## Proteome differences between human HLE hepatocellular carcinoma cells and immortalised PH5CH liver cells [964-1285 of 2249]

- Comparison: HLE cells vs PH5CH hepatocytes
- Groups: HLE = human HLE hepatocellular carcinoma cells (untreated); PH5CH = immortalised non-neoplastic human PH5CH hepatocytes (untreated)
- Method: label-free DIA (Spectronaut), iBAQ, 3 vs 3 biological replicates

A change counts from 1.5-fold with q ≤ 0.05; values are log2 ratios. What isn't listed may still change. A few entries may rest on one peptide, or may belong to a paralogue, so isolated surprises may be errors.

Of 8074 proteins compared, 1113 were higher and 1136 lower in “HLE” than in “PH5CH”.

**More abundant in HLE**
USP33 (Ubiquitin carboxyl-terminal hydrolase 33): +1.4, 3/3 agree; CASP8 (Caspase-8): +1.4, 3/3 agree; LAGE3 (EKC/KEOPS complex subunit LAGE3): +1.4, 3/3 agree; PIP4K2A (Phosphatidylinositol 5-phosphate 4-kinase type-2 alpha): +1.4, 3/3 agree; CASP4 (Caspase-4): +1.4, 3/3 agree; DHX34 (Probable ATP-dependent RNA helicase DHX34): +1.4, 3/3 agree; LAMB2 (Laminin subunit beta-2): +1.4, 3/3 agree; PRMT6 (Protein arginine N-methyltransferase 6): +1.4, 3/3 agree; ERLIN1 (Erlin-1): +1.4, 3/3 agree; EGLN1 (Egl nine homolog 1): +1.4, 3/3 agree; RLIG1 (RNA ligase 1): +1.4, 3/3 agree; TIMELESS (Protein timeless homolog): +1.4, 3/3 agree; PPP2R2D (Serine/threonine-protein phosphatase 2A 55 kDa regulatory subunit B delta isoform): +1.4, 3/3 agree; RASSF2 (Ras association domain-containing protein 2): +1.4, 3/3 agree.
NAA80 (N-alpha-acetyltransferase 80): +1.4, 3/3 agree; ROMO1 (Reactive oxygen species modulator 1): +1.4, 3/3 agree; GLIPR1 (Glioma pathogenesis-related protein 1): +1.4, 3/3 agree; PNKP (Bifunctional polynucleotide phosphatase/kinase): +1.4, 3/3 agree; TMEM263 (Transmembrane protein 263): +1.4, 3/3 agree; METTL21A (Protein N-lysine methyltransferase METTL21A): +1.4, 3/3 agree; AMZ2 (Archaemetzincin-2): +1.4, 3/3 agree; WDR73 (Integrator complex assembly factor WDR73): +1.4, 3/3 agree; SPRYD4 (SPRY domain-containing protein 4): +1.3, 3/3 agree; CD9 (CD9 antigen): +1.3, 2/2 agree; PPCS (Phosphopantothenate--cysteine ligase): +1.3, 3/3 agree; TUBE1 (Tubulin epsilon chain): +1.3, 3/3 agree; PGM1 (Phosphoglucomutase-1): +1.3, 3/3 agree; REPS1 (RalBP1-associated Eps domain-containing protein 1): +1.3, 3/3 agree.
YARS1 (Tyrosine--tRNA ligase, cytoplasmic): +1.3, 3/3 agree; YTHDC2 (3'-5' RNA helicase YTHDC2): +1.3, 3/3 agree; ACTR5 (Actin-related protein 5): +1.3, 3/3 agree; MED18 (Mediator of RNA polymerase II transcription subunit 18): +1.3, 3/3 agree; ARL3 (ADP-ribosylation factor-like protein 3): +1.3, 3/3 agree; ATP8B1 (Phospholipid-transporting ATPase IC): +1.3, 3/3 agree; RPL26L1 (Ribosomal protein uL24-like): +1.3, 3/3 agree; ECH1 (Delta(3,5)-Delta(2,4)-dienoyl-CoA isomerase, mitochondrial): +1.3, 3/3 agree; EMG1 (Ribosomal RNA small subunit methyltransferase NEP1): +1.3, 3/3 agree; AP3M2 (AP-3 complex subunit mu-2): +1.3, 3/3 agree; SPR (Sepiapterin reductase): +1.3, 3/3 agree; MAPK7 (Mitogen-activated protein kinase 7): +1.3, 3/3 agree; DCBLD2 (Discoidin, CUB and LCCL domain-containing protein 2): +1.3, 3/3 agree; PRPSAP1 (Phosphoribosyl pyrophosphate synthase-associated protein 1): +1.3, 3/3 agree.
RAB43 (Ras-related protein Rab-43): +1.3, 3/3 agree; WDR47 (WD repeat-containing protein 47): +1.3, 3/3 agree; CRYZ (Quinone oxidoreductase): +1.3, 3/3 agree; RPF2 (Ribosome production factor 2 homolog): +1.3, 3/3 agree; PROCR (Endothelial protein C receptor): +1.3, 3/3 agree; ERC1 (ELKS/Rab6-interacting/CAST family member 1): +1.3, 3/3 agree; FAHD1 (Oxaloacetate tautomerase FAHD1, mitochondrial): +1.3, 3/3 agree; TRIM5 (Tripartite motif-containing protein 5): +1.3, 3/3 agree; LMNA (Prelamin-A/C): +1.3, 3/3 agree; TFCP2 (Alpha-globin transcription factor CP2): +1.3, 3/3 agree; ACY1 (Aminoacylase-1): +1.3, 3/3 agree; PRMT9 (Protein arginine N-methyltransferase 9): +1.3, 3/3 agree; HS6ST2 (Heparan-sulfate 6-O-sulfotransferase 2): +1.3, 3/3 agree; RRP9 (U3 small nucleolar RNA-interacting protein 2): +1.3, 3/3 agree.
FAF1 (FAS-associated factor 1): +1.3, 3/3 agree; TMPPE (Transmembrane protein with metallophosphoesterase domain): +1.3, 3/3 agree; HPF1 (Histone PARylation factor 1): +1.3, 3/3 agree; NT5C3B (7-methylguanosine phosphate-specific 5'-nucleotidase): +1.3, 3/3 agree; CRYZL1 (Quinone oxidoreductase-like protein 1): +1.3, 3/3 agree; DUSP3 (Dual specificity protein phosphatase 3): +1.3, 3/3 agree; RRP8 (Ribosomal RNA-processing protein 8): +1.3, 3/3 agree; PAAF1 (Proteasomal ATPase-associated factor 1): +1.3, 3/3 agree; CBX4 (E3 SUMO-protein ligase CBX4): +1.3, 3/3 agree; IFT140 (Intraflagellar transport protein 140 homolog): +1.3, 3/3 agree; RIOX2 (Ribosomal oxygenase 2): +1.3, 3/3 agree; RCCD1 (RCC1 domain-containing protein 1): +1.3, 3/3 agree; COX20 (Cytochrome c oxidase assembly protein COX20, mitochondrial): +1.3, 3/3 agree; NT5DC1 (5'-nucleotidase domain-containing protein 1): +1.3, 3/3 agree.
RRAS (Ras-related protein R-Ras): +1.3, 3/3 agree; CALCOCO2 (Calcium-binding and coiled-coil domain-containing protein 2): +1.2, 3/3 agree; TFE3 (Transcription factor E3): +1.2, 3/3 agree; MYO1D (Unconventional myosin-Id): +1.2, 3/3 agree; MDFIC (MyoD family inhibitor domain-containing protein): +1.2, 3/3 agree; SUMF2 (Inactive C-alpha-formylglycine-generating enzyme 2): +1.2, 3/3 agree; TMEM256 (Transmembrane protein 256): +1.2, 3/3 agree; WBP2 (WW domain-binding protein 2): +1.2, 3/3 agree; TMX3 (Protein disulfide-isomerase TMX3): +1.2, 3/3 agree; HABP4 (Intracellular hyaluronan-binding protein 4): +1.2, 3/3 agree; CPLANE2 (Ciliogenesis and planar polarity effector 2): +1.2, 2/2 agree; WDR77 (Methylosome protein WDR77): +1.2, 3/3 agree; DMWD (Dystrophia myotonica WD repeat-containing protein): +1.2, 3/3 agree; CDC42SE2 (CDC42 small effector protein 2): +1.2, 3/3 agree.
FAM169A (Soluble lamin-associated protein of 75 kDa): +1.2, 3/3 agree; CHKB (Choline/ethanolamine kinase): +1.2, 3/3 agree; PCM1 (Pericentriolar material 1 protein): +1.2, 3/3 agree; PRMT5 (Protein arginine N-methyltransferase 5): +1.2, 3/3 agree; ARHGAP29 (Rho GTPase-activating protein 29): +1.2, 3/3 agree; ME3 (NADP-dependent malic enzyme, mitochondrial): +1.2, 3/3 agree; AMFR (E3 ubiquitin-protein ligase AMFR): +1.2, 3/3 agree; UBE2L6 (Ubiquitin/ISG15-conjugating enzyme E2 L6): +1.2, 3/3 agree; USP15 (Ubiquitin carboxyl-terminal hydrolase 15): +1.2, 3/3 agree; MITF (Microphthalmia-associated transcription factor): +1.2, 3/3 agree; GGCX (Vitamin K-dependent gamma-carboxylase): +1.2, 3/3 agree; CTPS1 (CTP synthase 1): +1.2, 3/3 agree; ACAD8 (Isobutyryl-CoA dehydrogenase, mitochondrial): +1.2, 3/3 agree; NSD2 (Histone-lysine N-methyltransferase NSD2): +1.2, 3/3 agree.
TTPAL (Alpha-tocopherol transfer protein-like): +1.2, 3/3 agree; REXO2 (Oligoribonuclease, mitochondrial): +1.2, 3/3 agree; SLC35F2 (Solute carrier family 35 member F2): +1.2, 3/3 agree; UPRT (Uracil phosphoribosyltransferase homolog): +1.2, 3/3 agree; ACD (Adrenocortical dysplasia protein homolog): +1.2, 3/3 agree; CAVIN1 (Caveolae-associated protein 1): +1.2, 3/3 agree; PREB (Guanine nucleotide-exchange factor SEC12): +1.2, 3/3 agree; SRFBP1 (Serum response factor-binding protein 1): +1.2, 3/3 agree; PUS3 (tRNA pseudouridine(38/39) synthase): +1.2, 3/3 agree; PCDH9 (Protocadherin-9): +1.2, 3/3 agree; GCFC2 (Intron Large complex component GCFC2): +1.2, 3/3 agree; NHS (Actin remodeling regulator NHS): +1.2, 3/3 agree; PPP2R2A (Serine/threonine-protein phosphatase 2A 55 kDa regulatory subunit B alpha isoform): +1.2, 3/3 agree; RTCA (RNA 3'-terminal phosphate cyclase): +1.2, 3/3 agree.
VARS2 (Valine--tRNA ligase, mitochondrial): +1.2, 3/3 agree; DNMBP (Dynamin-binding protein): +1.2, 3/3 agree; PM20D2 (Xaa-Arg dipeptidase): +1.2, 3/3 agree; DYNC2I2 (Cytoplasmic dynein 2 intermediate chain 2): +1.2, 3/3 agree; DIMT1 (Dimethyladenosine transferase): +1.2, 3/3 agree; APPL1 (DCC-interacting protein 13-alpha): +1.2, 3/3 agree; EXT2 (Exostosin-2): +1.2, 3/3 agree; PPWD1 (Peptidylprolyl isomerase domain and WD repeat-containing protein 1): +1.2, 3/3 agree; CDR2 (Cerebellar degeneration-related protein 2): +1.2, 3/3 agree; GNPDA1 (Glucosamine-6-phosphate deaminase 1): +1.2, 3/3 agree; UBA3 (NEDD8-activating enzyme E1 catalytic subunit): +1.2, 3/3 agree; FTO (Alpha-ketoglutarate-dependent dioxygenase FTO): +1.2, 3/3 agree; MICAL1 ([F-actin]-monooxygenase MICAL1): +1.2, 3/3 agree; APBB2 (Amyloid beta precursor protein binding family B member 2): +1.2, 3/3 agree.
MAP2K3 (Dual specificity mitogen-activated protein kinase kinase 3): +1.2, 3/3 agree; FHIP1B (FHF complex subunit HOOK-interacting protein 1B): +1.2, 3/3 agree; SMYD5 (Protein-lysine N-trimethyltransferase SMYD5): +1.2, 3/3 agree; NAT14 (Probable N-acetyltransferase 14): +1.2, 3/3 agree; RAB9A (Ras-related protein Rab-9A): +1.2, 3/3 agree; GPN2 (GPN-loop GTPase 2): +1.2, 3/3 agree; REEP5 (Receptor expression-enhancing protein 5): +1.2, 3/3 agree; VEZT (Vezatin): +1.2, 3/3 agree; GPRC5A (Retinoic acid-induced protein 3): +1.2, 3/3 agree; CRLF3 (Cytokine receptor-like factor 3): +1.1, 3/3 agree; IGFBP7 (Insulin-like growth factor-binding protein 7): +1.1, 3/3 agree; NPRL3 (GATOR1 complex protein NPRL3): +1.1, 3/3 agree; PTRH1 (Peptidyl-tRNA hydrolase): +1.1, 3/3 agree; FOXK2 (Forkhead box protein K2): +1.1, 3/3 agree.
LYRM4 (LYR motif-containing protein 4): +1.1, 3/3 agree; IRAK4 (Interleukin-1 receptor-associated kinase 4): +1.1, 3/3 agree; FKRP (Ribitol 5-phosphate transferase FKRP): +1.1, 3/3 agree; AMPD2 (AMP deaminase 2): +1.1, 3/3 agree; WDR12 (Ribosome biogenesis protein WDR12): +1.1, 3/3 agree; ENG (Endoglin): +1.1, 3/3 agree; DPF2 (Zinc finger protein ubi-d4): +1.1, 3/3 agree; RRS1 (Ribosome biogenesis regulatory protein homolog): +1.1, 3/3 agree; RTL8C (Retrotransposon Gag-like protein 8C): +1.1, 3/3 agree; ACAA1 (3-ketoacyl-CoA thiolase, peroxisomal): +1.1, 3/3 agree; SNX2 (Sorting nexin-2): +1.1, 3/3 agree; AHCYL1 (S-adenosylhomocysteine hydrolase-like protein 1): +1.1, 3/3 agree; C6orf120 (UPF0669 protein C6orf120): +1.1, 3/3 agree; PEX11B (Peroxisomal membrane protein 11B): +1.1, 3/3 agree.
PARP4 (Protein mono-ADP-ribosyltransferase PARP4): +1.1, 3/3 agree; POFUT1 (GDP-fucose protein O-fucosyltransferase 1): +1.1, 3/3 agree; PLIN3 (Perilipin-3): +1.1, 3/3 agree; SHKBP1 (SH3KBP1-binding protein 1): +1.1, 3/3 agree; LIMD1 (LIM domain-containing protein 1): +1.1, 3/3 agree; AHNAK2 (Protein AHNAK2): +1.1, 3/3 agree; MGA (MAX gene-associated protein): +1.1, 3/3 agree; CHORDC1 (Cysteine and histidine-rich domain-containing protein 1): +1.1, 3/3 agree.

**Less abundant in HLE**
COQ8A (Atypical kinase COQ8A, mitochondrial): -1.5, 3/3 agree; FHL3 (Four and a half LIM domains protein 3): -1.5, 3/3 agree; UBA5 (Ubiquitin-like modifier-activating enzyme 5): -1.5, 3/3 agree; FCSK (L-fucose kinase): -1.5, 3/3 agree; PEX7 (Peroxisomal targeting signal 2 receptor): -1.5, 3/3 agree; FHL1 (Four and a half LIM domains protein 1): -1.5, 3/3 agree; MAP2K7 (Dual specificity mitogen-activated protein kinase kinase 7): -1.5, 3/3 agree; CHPF2 (Chondroitin sulfate glucuronyltransferase): -1.5, 3/3 agree; ALDH1B1 (Aldehyde dehydrogenase X, mitochondrial): -1.5, 3/3 agree; NCOA7 (Nuclear receptor coactivator 7): -1.5, 3/3 agree; PTGIS (Prostacyclin synthase): -1.5, 3/3 agree; DPP8 (Dipeptidyl peptidase 8): -1.5, 3/3 agree; INPP4A (Inositol polyphosphate-4-phosphatase type I A): -1.5, 3/3 agree; C5orf22 (UPF0489 protein C5orf22): -1.5, 3/3 agree; LGMN (Legumain): -1.5, 3/3 agree; DNM2 (Dynamin-2): -1.4, 3/3 agree; BPNT2 (Golgi-resident adenosine 3',5'-bisphosphate 3'-phosphatase): -1.4, 3/3 agree; CYRIB (CYFIP-related Rac1 interactor B): -1.4, 3/3 agree; C4A (Complement C4-A): -1.4, 3/3 agree; LAMA5 (Laminin subunit alpha-5): -1.4, 3/3 agree.
TGOLN2 (Trans-Golgi network integral membrane protein 2): -1.4, 3/3 agree; ZDHHC5 (Palmitoyltransferase ZDHHC5): -1.4, 3/3 agree; MEX3D (RNA-binding protein MEX3D): -1.4, 3/3 agree; GGPS1 (Geranylgeranyl pyrophosphate synthase): -1.4, 3/3 agree; FOXP1 (Forkhead box protein P1): -1.4, 3/3 agree; HGFAC (Hepatocyte growth factor activator serine protease): -1.4, 3/3 agree; SELENOT (Thioredoxin reductase-like selenoprotein T): -1.4, 3/3 agree; KEAP1 (Kelch-like ECH-associated protein 1): -1.4, 3/3 agree; FOXP4 (Forkhead box protein P4): -1.4, 3/3 agree; GALNS (N-acetylgalactosamine-6-sulfatase): -1.4, 3/3 agree; SIN3B (Paired amphipathic helix protein Sin3b): -1.4, 3/3 agree; CHKA (Choline kinase alpha): -1.4, 3/3 agree; MAFG (Transcription factor MafG): -1.4, 3/3 agree; GPALPP1 (GPALPP motifs-containing protein 1): -1.4, 3/3 agree; ADI1 (Acireductone dioxygenase): -1.4, 3/3 agree; SLC33A1 (Acetyl-coenzyme A transporter 1): -1.4, 3/3 agree; TPRN (Taperin): -1.4, 3/3 agree; JUNB (Transcription factor JunB): -1.4, 3/3 agree; REEP6 (Receptor expression-enhancing protein 6): -1.4, 3/3 agree; TAX1BP3 (Tax1-binding protein 3): -1.4, 3/3 agree.
RNF34 (E3 ubiquitin-protein ligase RNF34): -1.4, 2/2 agree; NT5DC2 (5'-nucleotidase domain-containing protein 2): -1.4, 3/3 agree; PACSIN3 (Protein kinase C and casein kinase substrate in neurons protein 3): -1.4, 3/3 agree; SETD7 (Histone-lysine N-methyltransferase SETD7): -1.4, 3/3 agree; TMEM177 (Transmembrane protein 177): -1.4, 3/3 agree; PTPN9 (Tyrosine-protein phosphatase non-receptor type 9): -1.4, 3/3 agree; ALDH6A1 (Methylmalonate-semialdehyde/malonate-semialdehyde dehydrogenase [acylating], mitochondrial): -1.4, 3/3 agree; POLE4 (DNA polymerase epsilon subunit 4): -1.4, 3/3 agree; PMF1 (Polyamine-modulated factor 1): -1.4, 3/3 agree; EDRF1 (Erythroid differentiation-related factor 1): -1.4, 3/3 agree; MEPCE (7SK snRNA methylphosphate capping enzyme): -1.4, 3/3 agree; TSPAN14 (Tetraspanin-14): -1.3, 3/3 agree; SSH3 (Protein phosphatase Slingshot homolog 3): -1.3, 2/2 agree; TMEM65 (Transmembrane protein 65): -1.3, 3/3 agree; BSG (Basigin): -1.3, 3/3 agree; UBAC2 (Ubiquitin-associated domain-containing protein 2): -1.3, 3/3 agree; MAPK8 (Mitogen-activated protein kinase 8): -1.3, 3/3 agree; CCNB2 (G2/mitotic-specific cyclin-B2): -1.3, 3/3 agree; ITPK1 (Inositol-tetrakisphosphate 1-kinase): -1.3, 3/3 agree; AUH (Methylglutaconyl-CoA hydratase, mitochondrial): -1.3, 2/2 agree.
MED13 (Mediator of RNA polymerase II transcription subunit 13): -1.3, 3/3 agree; VCAM1 (Vascular cell adhesion protein 1): -1.3, 3/3 agree; PLEKHO2 (Pleckstrin homology domain-containing family O member 2): -1.3, 3/3 agree; TNRC18 (Trinucleotide repeat-containing gene 18 protein): -1.3, 3/3 agree; MACROD1 (ADP-ribose glycohydrolase MACROD1): -1.3, 3/3 agree; QSOX2 (Sulfhydryl oxidase 2): -1.3, 3/3 agree; GHDC (GH3 domain-containing protein): -1.3, 3/3 agree; NSMCE2 (E3 SUMO-protein ligase NSE2): -1.3, 3/3 agree; OPA1 (Dynamin-like GTPase OPA1, mitochondrial): -1.3, 3/3 agree; FKBP1B (Peptidyl-prolyl cis-trans isomerase FKBP1B): -1.3, 3/3 agree; SCRIB (Protein scribble homolog): -1.3, 3/3 agree; BAK1 (Bcl-2 homologous antagonist/killer): -1.3, 2/2 agree; CFI (Complement factor I): -1.3, 3/3 agree; PALM2AKAP2 (PALM2-AKAP2 fusion protein): -1.3, 3/3 agree; HOOK2 (Protein Hook homolog 2): -1.3, 2/2 agree; CBFB (Core-binding factor subunit beta): -1.3, 3/3 agree; DAB2 (Disabled homolog 2): -1.3, 3/3 agree; FBXL18 (F-box/LRR-repeat protein 18): -1.3, 3/3 agree; GHITM (Growth hormone-inducible transmembrane protein): -1.3, 3/3 agree; CENPN (Centromere protein N): -1.3, 3/3 agree.
COL1A1 (Collagen alpha-1(I) chain): -1.3, 3/3 agree; TNS3 (Tensin-3): -1.3, 3/3 agree; CDK4 (Cyclin-dependent kinase 4): -1.3, 3/3 agree; MAX (Protein max): -1.3, 3/3 agree; TMEM87A (Transmembrane protein 87A): -1.3, 3/3 agree; DHCR24 (Delta(24)-sterol reductase): -1.3, 3/3 agree; MED19 (Mediator of RNA polymerase II transcription subunit 19): -1.3, 3/3 agree; MAP7D2 (MAP7 domain-containing protein 2): -1.3, 3/3 agree; PLOD2 (Procollagen-lysine,2-oxoglutarate 5-dioxygenase 2): -1.3, 3/3 agree; GFUS (GDP-L-fucose synthase): -1.3, 3/3 agree; JUND (Transcription factor JunD): -1.3, 3/3 agree; TJP2 (Tight junction protein 2): -1.3, 3/3 agree; FOXJ3 (Forkhead box protein J3): -1.3, 3/3 agree; HMG20A (High mobility group protein 20A): -1.3, 3/3 agree; JCAD (Junctional cadherin 5-associated protein): -1.3, 3/3 agree; GAA (Lysosomal alpha-glucosidase): -1.3, 3/3 agree; ARHGAP11A (Rho GTPase-activating protein 11A): -1.3, 3/3 agree; FBXL19 (F-box/LRR-repeat protein 19): -1.3, 3/3 agree; IVNS1ABP (Influenza virus NS1A-binding protein): -1.3, 3/3 agree; NIPBL (Nipped-B-like protein): -1.2, 3/3 agree.
CTDSPL2 (CTD small phosphatase-like protein 2): -1.2, 3/3 agree; TIMM44 (Mitochondrial import inner membrane translocase subunit TIM44): -1.2, 3/3 agree; CLEC3B (Tetranectin): -1.2, 3/3 agree; AFDN (Afadin): -1.2, 3/3 agree; PCYOX1L (Prenylcysteine oxidase 1-like): -1.2, 3/3 agree; NSD3 (Histone-lysine N-methyltransferase NSD3): -1.2, 3/3 agree; NAV2 (Neuron navigator 2): -1.2, 3/3 agree; Mgu (Uroporphyrinogen-III synthase): -1.2, 3/3 agree; NUBPL (Iron-sulfur cluster transfer protein NUBPL): -1.2, 3/3 agree; PHLDB2 (Pleckstrin homology-like domain family B member 2): -1.2, 3/3 agree; ARRB1 (Beta-arrestin-1): -1.2, 3/3 agree; RREB1 (Ras-responsive element-binding protein 1): -1.2, 3/3 agree; KRT7 (Keratin, type II cytoskeletal 7): -1.2, 3/3 agree; EEFSEC (Selenocysteine-specific elongation factor): -1.2, 3/3 agree; PDLIM5 (PDZ and LIM domain protein 5): -1.2, 3/3 agree; LRRC1 (Leucine-rich repeat-containing protein 1): -1.2, 3/3 agree; E2F4 (Transcription factor E2F4): -1.2, 3/3 agree; FOXC2 (Forkhead box protein C2): -1.2, 3/3 agree; HADH (Hydroxyacyl-coenzyme A dehydrogenase, mitochondrial): -1.2, 3/3 agree; ASPH (Aspartyl/asparaginyl beta-hydroxylase): -1.2, 3/3 agree.
SDHAF2 (Succinate dehydrogenase assembly factor 2, mitochondrial): -1.2, 3/3 agree; NFKBIE (NF-kappa-B inhibitor epsilon): -1.2, 3/3 agree; CEACAM7 (Cell adhesion molecule CEACAM7): -1.2, 3/3 agree; ARHGAP19 (Rho GTPase-activating protein 19): -1.2, 3/3 agree; STAG1 (Cohesin subunit SA-1): -1.2, 3/3 agree; CHRAC1 (Chromatin accessibility complex protein 1): -1.2, 3/3 agree; BUB1B (Mitotic checkpoint serine/threonine-protein kinase BUB1 beta): -1.2, 3/3 agree; TNIP1 (TNFAIP3-interacting protein 1): -1.2, 3/3 agree; PLA2G15 (Lysosomal phospholipase A and acyltransferase): -1.2, 3/3 agree; MRC2 (C-type mannose receptor 2): -1.2, 3/3 agree; RAP2B (Ras-related protein Rap-2b): -1.2, 3/3 agree; ASAP1 (Arf-GAP with SH3 domain, ANK repeat and PH domain-containing protein 1): -1.2, 3/3 agree; GIPC1 (PDZ domain-containing protein GIPC1): -1.2, 3/3 agree; CHST14 (Carbohydrate sulfotransferase 14): -1.2, 3/3 agree; PTMA (Prothymosin alpha): -1.2, 3/3 agree; HK1 (Hexokinase-1): -1.2, 3/3 agree; HACD2 (Very-long-chain (3R)-3-hydroxyacyl-CoA dehydratase 2): -1.2, 3/3 agree; MORC2 (ATPase MORC2): -1.2, 3/3 agree; ANKFY1 (Rabankyrin-5): -1.2, 3/3 agree; PKP4 (Plakophilin-4): -1.2, 3/3 agree.
DDAH1 (N(G),N(G)-dimethylarginine dimethylaminohydrolase 1): -1.2, 3/3 agree; GGH (Gamma-glutamyl hydrolase): -1.2, 3/3 agree; SFT2D3 (Vesicle transport protein SFT2C): -1.2, 3/3 agree; LSG1 (Large subunit GTPase 1 homolog): -1.2, 3/3 agree; CHAMP1 (Chromosome alignment-maintaining phosphoprotein 1): -1.2, 3/3 agree; YWHAG (14-3-3 protein gamma): -1.2, 3/3 agree; RPS4Y1 (Small ribosomal subunit protein eS4, Y isoform 1): -1.2, 2/2 agree; NT5DC3 (5'-nucleotidase domain-containing protein 3): -1.1, 3/3 agree; ALAD (Delta-aminolevulinic acid dehydratase): -1.1, 3/3 agree; PDS5B (Sister chromatid cohesion protein PDS5 homolog B): -1.1, 3/3 agree; LRRC8A (Volume-regulated anion channel subunit LRRC8A): -1.1, 3/3 agree; EPM2A (Laforin, isoform 9): -1.1, 3/3 agree; MAP7D3 (MAP7 domain-containing protein 3): -1.1, 3/3 agree; NCK2 (Cytoplasmic protein NCK2): -1.1, 3/3 agree; OXCT1 (Succinyl-CoA:3-ketoacid coenzyme A transferase 1, mitochondrial): -1.1, 3/3 agree; TOR4A (Torsin-4A): -1.1, 3/3 agree; ATP2B1 (Plasma membrane calcium-transporting ATPase 1): -1.1, 3/3 agree; SNAP23 (Synaptosomal-associated protein 23): -1.1, 3/3 agree; RSRC1 (Serine/Arginine-related protein 53): -1.1, 3/3 agree; PTAR1 (Protein prenyltransferase alpha subunit repeat-containing protein 1): -1.1, 3/3 agree.